## Zfyve19 – Abscission/NoCut checkpoint regulator in Mus musculus [Q9DAZ9]

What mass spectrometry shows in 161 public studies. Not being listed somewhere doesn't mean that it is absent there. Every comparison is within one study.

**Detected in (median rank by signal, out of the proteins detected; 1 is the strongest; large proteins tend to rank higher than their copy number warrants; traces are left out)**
- quadriceps muscle  #590 of 3100 (1 study)
- thoracic aorta  #990 of 7900 (1 study)
- muscle-tendon junction  #690 of 3400 (1 study)
- tendon  #1100 of 3600 (1 study)
- late 2-cell embryo  #1900 of 5200 (2 studies, 1800 to 1900)
- late 1-cell embryo  #1900 of 5200 (2 studies, 1800 to 2000)
- skeletal muscle  #1600 of 3600 (5 studies, 380 to 1900)
- MII oocytes  #2000 of 5200 (2 studies, 1900 to 2100)
- spinal cord macrophages  #2600 of 8400 (1 study)
- sciatic nerve  #2400 of 6700 (4 studies, 1600 to 3400)
- intestinal crypts  #1900 of 4100 (1 study)
- diaphragm  #2400 of 6100 (1 study)
- stomach  #2600 of 7400 (2 studies, 2400 to 2800)
- large intestine  #2600 of 7300 (1 study)
- gonadal adipose tissue  #2500 of 6400 (1 study)
- heart  #2200 of 4800 (9 studies, middle half 910 to 2400)
- pelvis  #2500 of 6100 (1 study)
- pancreas  #2900 of 7900 (1 study)
- immortalized bone marrow-derived macrophages  #2300 of 5100 (3 studies, 2100 to 2400)
- subcutaneous white adipose tissue  #2800 of 7100 (2 studies, 2600 to 3000)
- heart left ventricle  #2400 of 5100 (1 study)
- forearm bone  #2700 of 6400 (1 study)
- soleus muscle  #2400 of 4800 (1 study)
- microglia  #2800 of 6300 (7 studies, 1600 to 4100)
- femur  #2800 of 6200 (1 study)
- intestine  #3100 of 7800 (2 studies, 2000 to 4300)
- reticulocytes  #1800 of 2700 (1 study)
- NIH-3T3 cells  #3000 of 6800 (1 study)
- midbrain  #2600 of 5100 (1 study)
- pluripotent stem cells  #3100 of 7000 (1 study)
- mast cells  #3000 of 6600 (1 study)
- somites  #3400 of 7800 (1 study)
- bone marrow  #3300 of 7600 (2 studies, 3100 to 3500)
- immortalized macrophages  #2700 of 4900 (1 study)
- RAW264.7 cells  #3100 of 6200 (1 study)
- retina  #3400 of 7300 (3 studies, 2400 to 4700)
- posterior presomitic mesoderm  #3500 of 7800 (1 study)
- lung  #3300 of 7000 (5 studies, 3000 to 5800)
- Hepa 1-6 cells  #3500 of 7800 (1 study)
- oocytes  #2400 of 3700 (1 study)
- E0771 cells  #3100 of 6000 (1 study)
- anterior presomitic mesoderm  #3600 of 7800 (1 study)
- BMA3.1A7 cells  #3100 of 5500 (1 study)
- hippocampus  #3100 of 5500 (7 studies, 750 to 4600)
- spleen  #3400 of 6300 (2 studies, 3400 to 3500)
- thalamus  #4100 of 8800 (1 study)
- C2C12 cells  #3700 of 7200 (1 study)
- neuroblastoma tumor  #4000 of 8200 (2 studies, 2200 to 5700)
- CD4+ T cells  #3700 of 7100 (3 studies, 3600 to 4700)
- striatum  #3700 of 6700 (4 studies, 2600 to 4100)
- cultured microglia  #3800 of 7000 (1 study)
- activated CD4+ T cells  #3000 of 4600 (2 studies, 3000 to 3100)
- iKras PDAC cells  #3200 of 5100 (1 study)
- cortical GFP-negative cells  #3100 of 4700 (1 study)
- CGR8 cells  #3500 of 6000 (1 study)
- liver  #3600 of 6400 (19 studies, middle half 2900 to 4000)
- cortical neurons  #4100 of 7700 (2 studies, 3700 to 4500)
- blood progenitor cells  #4400 of 8300 (1 study)
- cerebellum  #4000 of 6900 (3 studies, 3400 to 4200)
- jejunum  #4200 of 7600 (2 studies, 2500 to 6000)
- kidney  #4400 of 8200 (2 studies, 2300 to 6500)
- lymph node T cells  #4100 of 7000 (1 study)
- MEF cells  #3500 of 5100 (1 study)
- forebrain  #4300 of 7600 (1 study)
- brain  #4400 of 7600 (10 studies, middle half 3400 to 5100)
- spinal cord stem cell cultures  #4400 of 7700 (1 study)
- BV-2 cells  #4000 of 6200 (3 studies, 3400 to 4200)
- bone marrow-derived macrophages  #4100 of 6500 (3 studies, 2800 to 4300)
- testis  #4500 of 7800 (4 studies, 3200 to 6400)
- B16-F10 cells  #4400 of 7400 (1 study)
- MutuDC cells  #4100 of 6400 (1 study)
- cerebral cortex  #4200 of 6700 (4 studies, 3700 to 5100)
- blood myeloid cells  #4100 of 6000 (1 study)
- CD8+ T cells  #4400 of 7100 (5 studies, 4000 to 4600)
- Th2 cells  #4500 of 7200 (1 study)
- ML-1 cells  #4500 of 7000 (1 study)
- ovary  #4800 of 7900 (1 study)
- glomerulus  #4600 of 7200 (2 studies, 3800 to 5400)
- embryonic fibroblasts  #4300 of 6200 (2 studies, 3800 to 4700)
- colon epithelial cells  #4500 of 6800 (1 study)
- spermatocytes  #4500 of 7000 (1 study)
- IMG microglial cells  #4800 of 7700 (2 studies, 4700 to 4900)
- kidney glomerulus  #5100 of 8800 (1 study)
- hematopoietic progenitor cells  #4500 of 6600 (1 study)
- round spermatids  #4600 of 7000 (1 study)
- T cells  #4800 of 7400 (1 study)
- dorsal root ganglion  #5300 of 8800 (2 studies, 4700 to 5900)
- glomeruli  #5600 of 9700 (1 study)
- colon  #5400 of 8800 (1 study)
- podocytes  #4900 of 7400 (1 study)
- B cells  #5100 of 7500 (1 study)
- embryo head  #5000 of 7400 (1 study)
- thymus  #5400 of 7900 (2 studies, 5300 to 5500)

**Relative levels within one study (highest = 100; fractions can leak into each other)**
- late 1-cell embryo 100, 4-cell embryo 90, late 2-cell embryo 88, MII oocytes 88, down to blastocyst 41
- skeletal muscle 100, liver 85, brain 85, heart 74, down to spleen 38
- sciatic nerve 100, dorsal spinal cord 46, dorsal root ganglion 35, paw skin 30
- fractions of neural stem cells: cytosol 100, whole 82, nucleus 16

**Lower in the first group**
- Myc knockout vs control — splenic follicular B cells from mice, sorted and activated in culture with anti-IgM and IL-4 for 24 h — 1.8-fold (n=3)
- LmnaG609G/G609G progeria (Mmp13+/+) vs wild type — aortic arch of 10-week-old mice (formalin-fixed, paraffin-embedded) — 1.8-fold (n=5)
- methyl beta-cyclodextrin (24 h) vs vehicle — membrane fraction of bone marrow cells from INR leukemic mice cultured ex vivo — 1.5-fold (n=3)
- wild-type C. rodentium-attached cells (6 dpi) vs uninfected — EpCAM+ colonic epithelial cells sorted from distal colon of C57BL/6 mice — 1.9-fold (n=3)
- CRM12 C. rodentium-attached cells (6 dpi) vs uninfected — EpCAM+ colonic epithelial cells sorted from distal colon of C57BL/6 mice — 1.7-fold (n=3)
- CYLD-deficient vs wild-type, day 3 of reprogramming — mouse embryonic fibroblasts and early iPSC colonies during reprogramming with Yamanaka factors — quantified only in WT day 3 (n=3)
- CYLD-deficient vs wild-type, day 4 of reprogramming — mouse embryonic fibroblasts and early iPSC colonies during reprogramming with Yamanaka factors — quantified only in WT day 4 (n=3)
- 48 h vs 0 h — mouse embryonic stem cell-derived gastruloids — quantified only in 0 h (n=3)
- heterozygous Chchd10 mutant knock-in vs wild type — heart tissue of mice — 2.8-fold (n=4)
- Pam3CSK4 (100 ng/mL, 6 h) vs untreated — immortalized bone-marrow-derived macrophages from mice — 2.1-fold (n=3)
- transfected Kdo2-lipid A (1 ng/mL, 24 h) vs untreated — immortalized bone-marrow-derived macrophages from mice — 1.8-fold (n=3)
- Pam3CSK4 priming then transfected Kdo2-lipid A vs untreated — immortalized bone-marrow-derived macrophages from mice — 1.7-fold (n=3)
- Pam3CSK4 priming then transfected lipid IVa vs untreated — immortalized bone-marrow-derived macrophages from mice — 1.8-fold (n=3)
- osmotic stress (sucrose 450 mosm/L, 24 h) vs control medium, both mock transfected — mouse embryonic fibroblast (MEF) cells — quantified only in mock control (n=5)
- osmotic stress (sucrose 450 mosm/L, 24 h) vs control medium, both Bpgm knockdown — mouse embryonic fibroblast (MEF) cells — quantified only in siBPGM control (n=5)
- APP NL-G-F knock-in vs wild type, 12 months old — CD11b-positive microglia isolated from cerebrum of mice — 1.6-fold (n=3)
- 4F mini-oocytes (day 21) vs in vivo fully grown oocytes — oocyte-like cells (mini-oocytes) induced in culture from mouse embryonic stem cells vs fully grown oocytes collected from ovaries of mice — 2.9-fold (n=3)
- IFN-γ activation vs resting — phagosomes isolated from RAW264.7 mouse macrophages — 1.8-fold (n=3)
- early pachytene vs zygotene spermatocytes — sorted male germ cells from mouse testis — 1.9-fold (n=3)
- hypoxia vs normoxia, wild type — murine T cells — 1.8-fold (n=4)

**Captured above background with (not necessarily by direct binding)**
- Advillin-Cre TurboID vs Cre-negative control, both given biotin water — streptavidin pull-downs from L3-L5 dorsal root ganglia of adult mice fed biotin water — quantified only in TurboID neurons (n=8)

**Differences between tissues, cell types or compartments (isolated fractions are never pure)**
- nucleus vs whole cell input — mouse neural stem cells — 4.6-fold lower (n=4)
- nucleus vs cytosol — mouse neural stem cells — 5.5-fold lower (n=4)

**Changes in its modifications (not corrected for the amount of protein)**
- S219 phosphorylation (Q9DAZ9): TrkC D240A;D242A knock-in vs wild type — cortex of 4-6 week-old mice — 1.3-fold higher (n=4)
- S219 phosphorylation (Q9DAZ9): high KCl (56 mM, 5 min) vs low KCl (5.6 mM, 5 min) — cultured hippocampal neurons from mouse embryos (DIV21) — 1.5-fold higher (n=4)
- S219 phosphorylation (Q9DAZ9): compound 258 (30 min) vs vehicle (30 min) — muscle bundles of mice — 3.4-fold higher (n=5)
- S280 phosphorylation (Q9DAZ9): 32 °C vs 37 °C, both in 350 mOsm/l medium — quiescent primary lung fibroblasts from mice, grown to confluence in culture — 1.5-fold higher (n=2)
- S378 phosphorylation (Q9DAZ9): HBSS starvation (1 h) vs fed DMEM, in ULK1-re-expressing cells — ULK1/ULK2 double knockout mouse embryonic fibroblasts — 1.6-fold higher (n=5)
- S69 phosphorylation (Q9DAZ9): Fgfr2 lacking exon 18 overexpression vs GFP — mouse NMuMG mammary epithelial cells stably expressing the indicated construct — 1.5-fold lower (n=4)